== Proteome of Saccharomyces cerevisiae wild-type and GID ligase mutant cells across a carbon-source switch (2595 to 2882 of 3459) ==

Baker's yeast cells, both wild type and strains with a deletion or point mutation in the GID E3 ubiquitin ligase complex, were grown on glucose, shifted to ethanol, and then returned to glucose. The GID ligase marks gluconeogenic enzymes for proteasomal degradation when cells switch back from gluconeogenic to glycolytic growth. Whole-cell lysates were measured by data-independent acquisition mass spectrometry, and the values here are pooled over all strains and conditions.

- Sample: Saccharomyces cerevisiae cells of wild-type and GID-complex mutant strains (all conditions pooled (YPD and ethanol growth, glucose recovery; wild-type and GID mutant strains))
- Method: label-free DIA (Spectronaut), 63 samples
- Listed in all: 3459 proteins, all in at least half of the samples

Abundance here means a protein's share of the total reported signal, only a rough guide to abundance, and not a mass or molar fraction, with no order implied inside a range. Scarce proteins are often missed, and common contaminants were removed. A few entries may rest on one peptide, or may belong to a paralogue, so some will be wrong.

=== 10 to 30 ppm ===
gene_name,protein
AAT1,"Aspartate aminotransferase, mitochondrial"
ABF1,ARS-binding factor 1
AFG2,ATPase family gene 2 protein
AGE2,ADP-ribosylation factor GTPase-activating protein effector protein 2
AIM10,"Probable proline--tRNA ligase, mitochondrial"
AIM14,Probable metalloreductase AIM14
AIM23,"Altered inheritance of mitochondria protein 23, mitochondrial"
AIM3,Altered inheritance of mitochondria protein 3
AKL1,Serine/threonine-protein kinase AKL1
ALG11,"GDP-Man:Man(3)GlcNAc(2)-PP-Dol alpha-1,2-mannosyltransferase"
ALR1,Magnesium transporter ALR1
ALT2,Inactive alanine aminotransferase
APL4,AP-1 complex subunit gamma-1
APM1,AP-1 complex subunit mu-1-I
APM3,AP-3 complex subunit mu
APM4,AP-2 complex subunit mu
ARG8,"Acetylornithine aminotransferase, mitochondrial"
ARP8,Actin-like protein ARP8
ATE1,Arginyl-tRNA--protein transferase 1
ATG2,Autophagy-related protein 2
ATG21,Autophagy-related protein 21
ATG3,Autophagy-related protein 3
ATG40,Autophagy-related protein 40
AVL9,Late secretory pathway protein AVL9
AVT7,Vacuolar amino acid transporter 7
BET2,Geranylgeranyl transferase type-2 subunit beta
BIK1,Nuclear fusion protein BIK1
BIO4,Dethiobiotin synthetase
BNA2,"Indoleamine 2,3-dioxygenase"
BOS1,Protein transport protein BOS1
BRR2,Pre-mRNA-splicing helicase BRR2
BZZ1,Protein BZZ1
CAB5,Dephospho-CoA kinase CAB5
CBK1,Serine/threonine-protein kinase CBK1
CCA1,"CCA tRNA nucleotidyltransferase, mitochondrial"
CDC8,Thymidylate kinase
CFT2,Cleavage factor two protein 2
CHS1,Chitin synthase 1
CHS3,Chitin synthase 3
CLA4,Serine/threonine-protein kinase CLA4
CLD1,"Cardiolipin-specific deacylase 1, mitochondrial"
CLP1,mRNA cleavage and polyadenylation factor CLP1
COA4,Cytochrome oxidase assembly factor 4
COG6,Conserved oligomeric Golgi complex subunit 6
COQ8,"Atypical kinase COQ8, mitochondrial"
COX11,"Cytochrome c oxidase assembly protein COX11, mitochondrial"
COX23,"Cytochrome c oxidase-assembly factor COX23, mitochondrial"
CSF1,Protein CSF1
CSN12,Cop9 signalosome complex subunit 12
CST26,2-acyl-1-lysophosphatidylinositol acyltransferase
CST6,ATF/CREB activator 2
CTF4,DNA polymerase alpha-binding protein
CTK2,CTD kinase subunit beta
CYC7,Cytochrome c isoform 2
CYR1,Adenylate cyclase
DAD3,DASH complex subunit DAD3
DBP6,ATP-dependent RNA helicase DBP6
DCR2,Phosphatase DCR2
DEG1,tRNA pseudouridine(38/39) synthase
DFR1,Dihydrofolate reductase
DIG1,Down-regulator of invasive growth 1
DOM34,Protein DOM34
DOT6,Transcriptional regulatory protein DOT6
DRN1,CWF19-like protein DRN1
DUS1,tRNA-dihydrouridine(16/17) synthase [NAD(P)(+)]
DYN1,"Dynein heavy chain, cytoplasmic"
ECM29,Proteasome component ECM29
EFM1,Protein-lysine N-methyltransferase EFM1
EFR3,Protein EFR3
EGH1,Ergosteryl-beta-glucosidase
ENT4,Epsin-4
ERG29,Ergosterol biosynthesis protein 29
ERG5,C-22 sterol desaturase ERG5
ERV2,FAD-linked sulfhydryl oxidase ERV2
EXO84,Exocyst complex component EXO84
FAF1,Protein FAF1
FAU1,5-formyltetrahydrofolate cyclo-ligase
FIP1,Pre-mRNA polyadenylation factor FIP1
FLC2,Flavin carrier protein 2
FMP33,Mitochondrial membrane protein FMP33
FOL3,Dihydrofolate synthetase
FUB1,Silencing boundary-establishment protein FUB1
FUI1,Uridine permease
GCD14,tRNA (adenine(58)-N(1))-methyltransferase catalytic subunit TRM61
GCN2,eIF-2-alpha kinase GCN2
GCN3,Translation initiation factor eIF2B subunit alpha
GEF1,Anion/proton exchange transporter GEF1
GID7,GID complex subunit 7
GLE1,mRNA export factor GLE1
GPI11,Glycosylphosphatidylinositol anchor biosynthesis protein 11
GPI14,GPI mannosyltransferase 1
GRH1,GRASP65 homolog protein 1
GRS2,Glycine--tRNA ligase 2
GTB1,Glucosidase 2 subunit beta
GTT3,Glutathione transferase 3
GUP1,Membrane-bound O-acyltransferase GUP1
HBS1,Elongation factor 1 alpha-like protein
HDA1,Histone deacetylase HDA1
HEL2,E3 ubiquitin-protein ligase HEL2
HEM14,Protoporphyrinogen oxidase
HIP1,Histidine permease
HNT2,Bis(5'-adenosyl)-triphosphatase
HOS3,Histone deacetylase HOS3
HPR1,THO complex subunit HPR1
HRD3,ERAD-associated E3 ubiquitin-protein ligase component HRD3
HST2,NAD-dependent protein deacetylase HST2
IMA3/IMA4/IMA2,"Oligo-1,6-glucosidase IMA3"
IMP2',Sugar utilization regulatory protein IMP2
INA22,Inner membrane assembly complex subunit 22
IOC3,ISWI one complex protein 3
IRA2,Inhibitory regulator protein IRA2
IRC5,Uncharacterized ATP-dependent helicase IRC5
IRR1,Cohesin subunit SCC3
ISW2,ISWI chromatin-remodeling complex ATPase ISW2
KAP114,Importin subunit beta-5
KAP122,Importin beta-like protein KAP122
KIN28,Serine/threonine-protein kinase KIN28
KXD1,Biogenesis of lysosome-related organelles complex 1 subunit KXD1
LIP5,"Lipoyl synthase, mitochondrial"
LOS1,Exportin-T
LPP1,Lipid phosphate phosphatase 1
LSB5,LAS seventeen-binding protein 5
MAF1,Repressor of RNA polymerase III transcription MAF1
MDM20,N-terminal acetyltransferase B complex subunit MDM20
MDN1,Midasin
MDV1,Mitochondrial division protein 1
MFT1,THO complex subunit MFT1
MIG1,Regulatory protein MIG1
MIX23,Mitochondrial intermembrane space cysteine motif-containing protein MIX23
MKC7,Aspartic proteinase MKC7
MKT1,Post-transcriptional regulator MKT1
MNR2,Manganese resistance protein MNR2
MON2,Protein MON2
MOT2,General negative regulator of transcription subunit 4
MOT3,Transcriptional activator/repressor MOT3
MPP6,M-phase phosphoprotein 6 homolog
MRL1,Mannose 6-phosphate receptor-like protein 1
MRM1,"rRNA methyltransferase 1, mitochondrial"
MRP4,Small ribosomal subunit protein uS2m
MRPL50,Large ribosomal subunit protein bL9m
MRPL9,Large ribosomal subunit protein uL3m
MRPS18,Small ribosomal subunit protein uS11m
MRS1,Mitochondrial RNA-splicing protein MRS1
MRS4,Mitochondrial RNA-splicing protein MRS4
MRX12,MIOREX complex component 12
MTR2,mRNA transport regulator MTR2
NAF1,H/ACA ribonucleoprotein complex non-core subunit NAF1
NAM2,"Leucine--tRNA ligase, mitochondrial"
NAM8,Protein NAM8
NAR1,Cytosolic Fe-S cluster assembly factor NAR1
NCE101,Non-classical export protein 1
NHP10,Non-histone protein 10
NOT5,General negative regulator of transcription subunit 5
NTC20,Pre-mRNA-splicing factor NTC20
NUP188,Nucleoporin NUP188
NUP82,Nucleoporin NUP82
NUT1,Mediator of RNA polymerase II transcription subunit 5
OST6,Dolichyl-diphosphooligosaccharide--protein glycosyltransferase subunit OST6
OXA1,Mitochondrial inner membrane protein OXA1
PAN2,PAN2-PAN3 deadenylation complex catalytic subunit PAN2
PDR12,ATP-dependent permease PDR12
PDR17,Phosphatidylinositol transfer protein PDR17
PET191,Mitochondrial protein PET191
PEX3,Peroxisomal biogenesis factor 3
PHO11,Acid phosphatase PHO11
PHO23,Transcriptional regulatory protein PHO23
PIH1,Protein interacting with Hsp90 1
PIK1,Phosphatidylinositol 4-kinase PIK1
PMT3,Dolichyl-phosphate-mannose--protein mannosyltransferase 3
PMT5,Dolichyl-phosphate-mannose--protein mannosyltransferase 5
PNS1,Protein PNS1
POL31,DNA polymerase delta small subunit
POP6,Ribonucleases P/MRP protein subunit POP6
PPZ1,Serine/threonine-protein phosphatase PP-Z1
PRP39,Pre-mRNA-processing factor 39
PSD1,"Phosphatidylserine decarboxylase proenzyme 1, mitochondrial"
PSH1,RING finger protein PSH1
PSP1,Protein PSP1
PTA1,Pre-tRNA-processing protein PTA1
PTC1,Protein phosphatase 2C homolog 1
PTI1,Protein PTI1
PUF2,mRNA-binding protein PUF2
PXR1,Protein PXR1
RAD50,DNA repair protein RAD50
RAF1,Trans-acting factor D
RAM2,Protein farnesyltransferase/geranylgeranyltransferase type-1 subunit alpha
RAX2,Bud site selection protein RAX2
RBA50,RNA polymerase II-associated protein RBA50
REX2,"Oligoribonuclease, mitochondrial"
RGD2,Rho-GTPase-activating protein RGD2
RGR1,Mediator of RNA polymerase II transcription subunit 14
RHB1,GTP-binding protein RHB1
RHO2,GTP-binding protein RHO2
RIA1,Ribosome assembly protein 1
RKM4,Ribosomal lysine N-methyltransferase 4
RNH70,RNA exonuclease 1
ROT1,Protein ROT1
ROY1,Non-SCF-type F-box protein ROY1
RPM2,"Ribonuclease P protein component, mitochondrial"
RPP1,Ribonuclease P/MRP protein subunit RPP1
RSA1,Ribosome assembly 1 protein
RSC2,Chromatin structure-remodeling complex subunit RSC2
RSM18,Small ribosomal subunit protein bS18m
RSR1,Ras-related protein RSR1
RTK1,Probable serine/threonine-protein kinase RTK1
RTT101,Cullin-8
SAP185,SIT4-associating protein SAP185
SCP1,Transgelin
SEC15,Exocyst complex component SEC15
SEC3,Exocyst complex component SEC3
SEC6,Exocyst complex component SEC6
SEC9,Protein transport protein SEC9
SED5,Integral membrane protein SED5
SEG2,Eisosome protein SEG2
SHE4,SWI5-dependent HO expression protein 4
SIP5,Protein SIP5
SKG1,Suppressor of lethality of KEX2 GAS1 double null mutant protein 1
SKG3,Protein SKG3
SKI6,Exosome complex component SKI6
SLH1,RQC trigger complex helicase SLH1
SMY1,Kinesin-related protein SMY1
SNF12,Transcription regulatory protein SNF12
SNO1,Pyridoxal 5'-phosphate synthase subunit SNO1
SNX4,Sorting nexin-4
SPC34,DASH complex subunit SPC34
SPO21,Sporulation-specific protein 21
SRC1,Inner nuclear membrane protein SRC1
STB1,Protein STB1
STE4,Guanine nucleotide-binding protein subunit beta
STF2,ATPase-stabilizing factor 15 kDa protein
SUM1,Suppressor of mar1-1 protein
SWI6,Regulatory protein SWI6
TAP42,Type 2A phosphatase-associated protein 42
TCO89,Target of rapamycin complex 1 subunit TCO89
TFA2,Transcription initiation factor IIE subunit beta
TFB3,RNA polymerase II transcription factor B subunit 3
TGL3,Triacylglycerol lipase 3
THG1,tRNA(His) guanylyltransferase
THI7/THI72,Thiamine transporter
THI80,Thiamine pyrophosphokinase
TIM54,Mitochondrial import inner membrane translocase subunit TIM54
TLG1,t-SNARE affecting a late Golgi compartment protein 1
TRA1,SAGA complex/NuA4 acetyltransferase complex subunit TRA1
TRM732,tRNA (32-2'-O)-methyltransferase regulator TRM732
TRS31,Trafficking protein particle complex subunit 31
TSC10,3-ketodihydrosphingosine reductase TSC10
UBR2,E3 ubiquitin-protein ligase UBR2
ULP1,Ubiquitin-like-specific protease 1
UME1,Transcriptional regulatory protein UME1
URB2,Nucleolar pre-ribosomal-associated protein 2
UTP20,U3 small nucleolar RNA-associated protein 20
UTP21,U3 small nucleolar RNA-associated protein 21
VAM7,Vacuolar morphogenesis protein 7
VHT1,Vitamin H transporter
VID30,GID complex subunit 1
VPS17,Vacuolar protein sorting-associated protein 17
VPS35,Vacuolar protein sorting-associated protein 35
VPS75,Vacuolar protein sorting-associated protein 75
VTA1,Vacuolar protein sorting-associated protein VTA1
VTS1,RNA-binding protein VTS1
YBL055C,Deoxyribonuclease Tat-D
YBR126W-A,Uncharacterized protein YBR126W-A
YBR137W,UPF0303 protein YBR137W
YBR225W,Uncharacterized protein YBR225W
YCK2,Casein kinase I homolog 2
YCK3,Casein kinase I homolog 3
YDR476C,Uncharacterized protein YDR476C
YFR016C,Uncharacterized protein YFR016C
YGK1,5'-deoxynucleotidase YGK1
YGL159W,Uncharacterized protein YGL159W
YGR021W,Probable transcriptional regulatory protein HAH1
YGR122W,Uncharacterized protein YGR122W
YHR033W,Uncharacterized protein YHR033W
YHR127W,Uncharacterized protein YHR127W
YKL018C-A,Uncharacterized protein YKL018C-A
YKL023W,Uncharacterized protein YKL023W
YKU80,ATP-dependent DNA helicase II subunit 2
YLF2,Obg-like ATPase homolog
YML108W,Uncharacterized protein YML108W
YMR310C,Putative methyltransferase YMR310C
YOR111W,dTTP/UTP pyrophosphatase
YOS1,Protein transport protein YOS1
YPK9,Vacuolar cation-transporting ATPase YPK9
YPP1,Cargo-transport protein YPP1
YRB30,Ran-specific GTPase-activating protein 30
YUH1,Ubiquitin carboxyl-terminal hydrolase YUH1
YVC1,Calcium channel YVC1
ZRG17,Protein ZRG17